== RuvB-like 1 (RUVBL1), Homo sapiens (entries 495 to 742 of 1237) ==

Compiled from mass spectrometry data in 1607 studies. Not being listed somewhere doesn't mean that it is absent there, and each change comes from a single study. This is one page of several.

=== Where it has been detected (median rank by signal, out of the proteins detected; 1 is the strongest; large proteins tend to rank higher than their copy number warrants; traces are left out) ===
HFFF2 cells: rank 680 of 6700 (1 study)
glioblastoma stem cells: rank 450 of 2900 (2 studies, 360 to 540)
CD3+ T cells: rank 470 of 3100 (1 study)
IMR-90 cells: rank 730 of 7500 (1 study)
HCT-15 cells: rank 650 of 5900 (2 studies, 280 to 1000)
pericytes: rank 680 of 6500 (1 study)
activated CD4+ T cells: rank 500 of 3400 (1 study)
placenta barrier model: rank 710 of 7000 (1 study)
Hs 766T cells: rank 410 of 2400 (2 studies, 410 to 420)
SK-OV-3 cells: rank 500 of 3400 (6 studies, 200 to 730)
olfactory neuroepithelial cells: rank 460 of 2900 (1 study)
SK-HEP-1 cells: rank 510 of 3600 (1 study)
pericytes (Homo sapiens with Human immunodeficiency virus 1 with Severe acute respiratory syndrome coronavirus 2): rank 690 of 6500 (1 study)
CD4+ CAR-T cells: rank 610 of 5100 (1 study)
kidney tubules: rank 600 of 5000 (1 study)
EBC-1 cells: rank 600 of 5000 (2 studies, 590 to 620)
giant cell tumor of bone cells: rank 720 of 7000 (1 study)
aortic endothelial cells: rank 670 of 6100 (2 studies, 640 to 710)
T cells: rank 530 of 3700 (7 studies, 290 to 760)
ECRF24 cells: rank 500 of 3300 (1 study)
ABC-1 cells: rank 500 of 3300 (1 study)
pericytes (Homo sapiens with Severe acute respiratory syndrome coronavirus 2): rank 700 of 6500 (1 study)
ACHN cells: rank 510 of 3400 (1 study)
PEO1 cells: rank 690 of 6300 (1 study)
HEK293T cells (Homo sapiens with Severe acute respiratory syndrome coronavirus 2): rank 630 of 5200 (1 study)
anterior lens capsule: rank 640 of 5500 (1 study)
KM12 cells: rank 650 of 5500 (2 studies, 240 to 1100)
N/TERT-1 keratinocytes: rank 730 of 6900 (1 study)
valve interstitial cells: rank 770 of 7600 (1 study)
Caki-1 cells: rank 420 of 2200 (3 studies, 200 to 500)
THP-1 macrophages: rank 560 of 4000 (10 studies, middle half 460 to 670)
midbrain organoids: rank 580 of 4400 (2 studies, 180 to 990)
triple-negative breast cancer cells: rank 420 of 2300 (1 study)
alveolar type 2 epithelial cells: rank 450 of 2600 (1 study)
HSC-6 cells: rank 510 of 3200 (1 study)
RPTEC/TERT1 cells: rank 520 of 3300 (2 studies, 420 to 620)
glioblastoma: rank 530 of 3400 (8 studies, middle half 470 to 600)
bile duct: rank 610 of 4600 (1 study)
mesenchymal stem cells: rank 620 of 4800 (4 studies, 340 to 660)
2102Ep cells: rank 510 of 3200 (1 study)
articular chondrocytes: rank 770 of 7200 (1 study)
ARPE-19 cells: rank 730 of 6600 (2 studies, 730 to 740)
MCF7-TR cells: rank 320 of 1300 (1 study)
lung adenocarcinoma cells: rank 680 of 5600 (3 studies, 520 to 780)
HFF-1 cells: rank 630 of 4700 (4 studies, 430 to 860)
limbal epithelial stem cells: rank 590 of 4100 (1 study)
LGG275 astrocytoma cells: rank 670 of 5300 (1 study)
CHME3 cells: rank 560 of 3800 (1 study)
tumor: rank 730 of 6200 (1 study)
skeletal muscle myotubes: rank 540 of 3400 (2 studies, 240 to 840)
urothelial cells (Homo sapiens with BK polyomavirus): rank 800 of 7500 (1 study)
osteosarcoma cells: rank 780 of 7100 (1 study)
peripheral blood mononuclear cells: rank 720 of 5900 (5 studies, 160 to 890)
Caki-2 cells: rank 420 of 2100 (2 studies, 340 to 510)
ERα-CALUX cells: rank 640 of 4700 (1 study)
urothelial cells: rank 810 of 7500 (1 study)
HFFF2 cells (Homo sapiens with Human betaherpesvirus 5): rank 770 of 6800 (1 study)
intrahepatic cholangiocarcinoma cell lines: rank 480 of 2700 (1 study)
SNU-387 cells: rank 740 of 6300 (2 studies, 620 to 870)
breast tumor: rank 570 of 3700 (8 studies, middle half 440 to 630)
skin fibroblasts: rank 590 of 3900 (10 studies, middle half 530 to 610)
bronchial epithelial cells (Homo sapiens with Severe acute respiratory syndrome-related coronavirus): rank 690 of 5400 (1 study)
K029A cells: rank 760 of 6600 (1 study)
dermal fibroblasts: rank 690 of 5300 (10 studies, middle half 510 to 1000)
SK-MEL-239 cells: rank 650 of 4700 (1 study)
bronchial epithelial cells: rank 580 of 3700 (3 studies, 500 to 670)
Hs68 cells: rank 320 of 1200 (1 study)
HFF-1 cells (Homo sapiens with Human betaherpesvirus 5): rank 670 of 5100 (1 study)
KGN cells: rank 610 of 4100 (3 studies, 430 to 870)
HLE-B3 cells: rank 650 of 4600 (1 study)
H1944 cells: rank 490 of 2700 (1 study)
adipose-derived stem cells: rank 530 of 3100 (1 study)
coronary artery smooth muscle cells: rank 580 of 3600 (2 studies, 570 to 580)
stem cell-derived cardiomyocyte aggregates: rank 600 of 4000 (1 study)
CaOV3 cells: rank 680 of 5000 (1 study)
Huh1 cells: rank 740 of 5900 (2 studies, 490 to 990)
VL-17A cells: rank 760 of 6100 (1 study)
cardiac microtissue: rank 560 of 3300 (1 study)
SiHa cells: rank 370 of 1400 (1 study)
bone marrow: rank 610 of 3800 (2 studies, 510 to 710)
LNCaP AI cells: rank 820 of 6700 (1 study)
vertebra: rank 750 of 5700 (1 study)
D283 Med cells: rank 980 of 9600 (1 study)
MRC-5 cells: rank 590 of 3500 (1 study)
SNU-475 cells: rank 320 of 1000 (1 study)
endometrium: rank 630 of 4000 (1 study)
cytotrophoblast progenitor cells: rank 540 of 2900 (1 study)
endometrial organoids: rank 330 of 1100 (1 study)
hTERT-BJ-5ta fibroblasts: rank 490 of 2300 (1 study)
OMM2.5 cells: rank 580 of 3400 (1 study)
RCC4 cells: rank 810 of 6300 (1 study)
SiHa cells (Homo sapiens with Human papillomavirus type 16): rank 640 of 3900 (1 study)
naive B cells: rank 590 of 3300 (2 studies, 510 to 660)
prostate tumor xenograft: rank 400 of 1500 (1 study)
SU-DIPGXIII cells: rank 530 of 2600 (1 study)
embryo: rank 360 of 1200 (1 study)
craniopharyngioma: rank 620 of 3600 (1 study)
MDA-MB-436 cells: rank 420 of 1600 (1 study)
intestinal organoid monolayers (Homo sapiens with microbial community): rank 820 of 6300 (1 study)
astrocytes: rank 650 of 4000 (3 studies, 370 to 970)
astrocytes (Homo sapiens with Severe acute respiratory syndrome coronavirus 2): rank 770 of 5600 (1 study)
HGEK-16 gingival keratinocytes (Homo sapiens with Aggregatibacter actinomycetemcomitans): rank 600 of 3300 (1 study)
pancreatic stellate cells: rank 530 of 2600 (2 studies, 360 to 710)
brown adipocytes: rank 580 of 3100 (1 study)
granulosa cells: rank 660 of 4000 (4 studies, 470 to 790)
THP-1 cells (Homo sapiens with Mycobacterium marinum): rank 580 of 3100 (1 study)
CD8+ T cells: rank 510 of 2400 (4 studies, 190 to 660)
cardiac organoids: rank 760 of 5200 (2 studies, 650 to 870)
aortic smooth muscle cells: rank 760 of 5300 (1 study)
differentiated SH-SY5Y cells: rank 380 of 1300 (1 study)
adrenal gland: rank 840 of 6300 (3 studies, 710 to 1500)
dorsal subventricular zone: rank 290 of 770 (1 study)
MKN45 cells: rank 520 of 2400 (1 study)
CD8+ T cell clones: rank 560 of 2800 (1 study)
induced regulatory T cells: rank 630 of 3500 (1 study)
bronchial epithelial cells (Homo sapiens with Severe acute respiratory syndrome coronavirus 2): rank 780 of 5400 (1 study)
pancreatic β-like cell spheroids: rank 520 of 2400 (1 study)
astrocytes (Homo sapiens with Human immunodeficiency virus 1 with Severe acute respiratory syndrome coronavirus 2): rank 800 of 5600 (1 study)
colorectal adenoma: rank 770 of 5200 (2 studies, 690 to 840)
myoblasts (Homo sapiens with Zika virus): rank 620 of 3300 (1 study)
striatum: rank 310 of 840 (1 study)
meibomian gland carcinoma cells: rank 660 of 3800 (1 study)
frontal lobe: rank 580 of 3000 (1 study)
BPH1 cells: rank 430 of 1600 (1 study)
tonsil: rank 650 of 3600 (2 studies, 500 to 790)
fibroblasts (Homo sapiens with Human betaherpesvirus 5): rank 900 of 6900 (1 study)
pelvis: rank 800 of 5400 (1 study)
bone marrow stromal stem cells: rank 670 of 3700 (1 study)
SCC61 cells: rank 630 of 3300 (1 study)
myoblasts: rank 570 of 2700 (2 studies, 520 to 620)
OMM2.3 cells: rank 640 of 3300 (1 study)
liver metastasis: rank 930 of 7000 (1 study)
oocytes: rank 480 of 1900 (1 study)
pancreatic tumor epithelium: rank 620 of 3200 (1 study)
semen: rank 400 of 1300 (2 studies, 290 to 500)
medial ganglionic eminence: rank 310 of 760 (1 study)
pancreatic tumor: rank 810 of 5100 (4 studies, 710 to 1200)
melanoma: rank 970 of 7300 (3 studies, 340 to 1100)
transplanted colon organoids: rank 780 of 4700 (1 study)
choroid plexus organoids: rank 900 of 6300 (1 study)
HMEC-1 cells: rank 660 of 3300 (1 study)
maternal-fetal contact region: rank 400 of 1200 (1 study)
epithelium overlying fibroblastic foci: rank 580 of 2500 (1 study)
cerebellar cortex: rank 320 of 790 (1 study)
Huh7 cells (Homo sapiens with Zika virus): rank 490 of 1800 (1 study)
red blood cells: rank 270 of 550 (7 studies, 190 to 280)
SCC-25 cells: rank 660 of 3300 (1 study)
colorectal tumor: rank 730 of 4000 (5 studies, 470 to 870)
HFE145 cells: rank 560 of 2400 (1 study)
retina: rank 740 of 4100 (2 studies, 550 to 940)
NCI-H292 cells: rank 520 of 2000 (1 study)
bone marrow mesenchymal stem cells: rank 740 of 4000 (3 studies, 560 to 800)
hepatic stellate cells: rank 940 of 6400 (1 study)
cartilage chondrocytes: rank 650 of 3100 (1 study)
bronchoalveolar lavage fluid: rank 500 of 1800 (3 studies, 500 to 1000)
skin-derived mast cells: rank 750 of 4100 (1 study)
cultured adipocytes: rank 910 of 6000 (1 study)
Tig120 fibroblasts: rank 690 of 3500 (1 study)
umbilical cord blood: rank 550 of 2200 (1 study)
bone marrow mesenchymal stromal cells: rank 830 of 4800 (2 studies, 750 to 900)
renal proximal tubular epithelial cells: rank 1000 of 7500 (1 study)
iPSC-derived neural stem cells (Homo sapiens with Zika virus): rank 460 of 1500 (1 study)
paraganglioma: rank 700 of 3500 (1 study)
HGEK-16 gingival keratinocytes (Homo sapiens with Aggregatibacter aphrophilus with Aggregatibacter actinomycetemcomitans): rank 690 of 3300 (1 study)
oral squamous cell carcinoma: rank 810 of 4600 (1 study)
SGBS preadipocytes: rank 610 of 2600 (1 study)
CuFi-5 cells: rank 730 of 3700 (1 study)
infected red blood cells (Plasmodium falciparum with Homo sapiens): rank 530 of 1900 (1 study)
pelvis bone marrow: rank 900 of 5500 (1 study)
kidney tubulointerstitium: rank 1000 of 6800 (1 study)
olfactory bulb: rank 670 of 3000 (2 studies, 640 to 700)
OCI cells: rank 650 of 2900 (1 study)
iPSC-derived cardioids: rank 830 of 4600 (1 study)
exocrine pancreas: rank 930 of 5800 (2 studies, 810 to 1100)
RERF-LC-KJ cells: rank 700 of 3300 (1 study)
renal proximal tubular epithelial cells (Homo sapiens with BK polyomavirus): rank 1100 of 7500 (1 study)
Huh7 cells (Homo sapiens with Poliovirus): rank 520 of 1800 (1 study)
thoracic aorta: rank 1000 of 6800 (1 study)
Caco-2 cells: rank 830 of 4500 (7 studies, 290 to 1200)
subplate: rank 360 of 830 (1 study)
bone marrow mesenchymal progenitor cells: rank 730 of 3500 (1 study)
cerebellar white matter: rank 370 of 890 (1 study)
spinal cord: rank 360 of 820 (1 study)
lung: rank 710 of 3200 (10 studies, middle half 630 to 800)
metastatic pancreatic ductal adenocarcinoma tumor: rank 1000 of 7000 (1 study)
podocytes: rank 650 of 2700 (2 studies, 640 to 650)
monocytes: rank 680 of 2900 (4 studies, 360 to 870)
olfactory mucosa: rank 730 of 3300 (1 study)
platelets: rank 750 of 3500 (5 studies, 350 to 1200)
lateral ganglionic eminence: rank 350 of 770 (1 study)
cardiac fibroblasts: rank 720 of 3200 (2 studies, 610 to 830)
iPSC-derived neural stem cells (Homo sapiens with Dengue virus): rank 500 of 1500 (1 study)
Huh7 cells (Homo sapiens with Dengue virus): rank 550 of 1800 (1 study)
skin mast cells: rank 700 of 2900 (1 study)
HEK293T cells (Homo sapiens with Human immunodeficiency virus 1): rank 360 of 800 (1 study)
dentate gyrus: rank 900 of 4900 (1 study)
3D bone model: rank 760 of 3300 (1 study)
proximal tubular epithelial cells: rank 1000 of 6400 (1 study)
HGEK-16 gingival keratinocytes (Homo sapiens with Aggregatibacter aphrophilus): rank 760 of 3300 (1 study)
HGEK-16 gingival keratinocytes: rank 730 of 3100 (1 study)
bone marrow-derived mesenchymal stromal cells: rank 340 of 650 (1 study)
C3A cells: rank 780 of 3400 (1 study)
ACH-3P cells: rank 680 of 2600 (1 study)
carotid artery: rank 620 of 2200 (1 study)
thyroid gland: rank 840 of 4000 (3 studies, 600 to 1100)
bone marrow stromal cells: rank 710 of 2800 (2 studies, 560 to 860)
cerebellum: rank 820 of 3700 (5 studies, 740 to 1200)
pancreatic cancer cell lines: rank 790 of 3500 (1 study)
left ventricle: rank 950 of 5000 (5 studies, 810 to 1700)
head and neck squamous cell carcinoma tumor: rank 1300 of 9200 (1 study)
colon goblet cells: rank 1100 of 6800 (1 study)
breast: rank 690 of 2600 (5 studies, 640 to 740)
placental villi (Homo sapiens with Zika virus): rank 770 of 3200 (1 study)
iPSC-derived microglia: rank 1100 of 6500 (3 studies, 710 to 1800)
HFF-1 cells (Homo sapiens with Monkeypox virus): rank 750 of 3000 (1 study)
WI-38 cells: rank 680 of 2500 (1 study)
iPSC-derived neural stem cells: rank 530 of 1500 (1 study)
CHP-212 cells: rank 600 of 1900 (1 study)
hepatic progenitor cells: rank 800 of 3400 (1 study)
high-grade glioma: rank 810 of 3500 (2 studies, 730 to 900)
vertebra bone marrow: rank 1000 of 5400 (1 study)
epidermis: rank 640 of 2100 (4 studies, 580 to 810)
adipocytes: rank 860 of 3700 (2 studies, 320 to 1400)
intermediate monocytes: rank 910 of 4100 (1 study)
gingival epithelial cells: rank 480 of 1100 (1 study)
dermis: rank 680 of 2300 (3 studies, 410 to 760)
pheochromocytoma cells: rank 860 of 3600 (1 study)
pancreatic neuroendocrine neoplasm: rank 1200 of 7000 (1 study)
osteoblasts: rank 1200 of 7100 (1 study)
synovial fibroblasts: rank 920 of 4100 (2 studies, 680 to 1200)
intervertebral disc: rank 540 of 1400 (1 study)
iPSC-derived macrophages: rank 970 of 4500 (4 studies, 390 to 1700)
placental villi: rank 830 of 3200 (1 study)
testicular peritubular cells: rank 740 of 2600 (2 studies, 640 to 840)
B cells: rank 800 of 2900 (3 studies, 580 to 1000)
HEK293T cells (Homo sapiens with Human immunodeficiency virus 2): rank 430 of 820 (1 study)
decidua: rank 650 of 1900 (1 study)
ascending colon: rank 720 of 2300 (1 study)
brainstem: rank 960 of 4000 (1 study)
stem cell-derived islets: rank 1000 of 4700 (1 study)
epidermal keratinocytes: rank 830 of 2900 (3 studies, 560 to 880)
gingival crevicular fluid (Homo sapiens with microbial community): rank 760 of 2500 (1 study)
left atrial appendage: rank 720 of 2200 (1 study)
right atrium: rank 1100 of 5200 (2 studies)
bone marrow plasma cells: rank 1100 of 4900 (2 studies, 680 to 1500)
blood neutrophils: rank 910 of 3500 (10 studies, middle half 860 to 980)
tear fluid: rank 870 of 3100 (4 studies, 770 to 1600)
circulating osteoprogenitor cells: rank 840 of 2900 (1 study)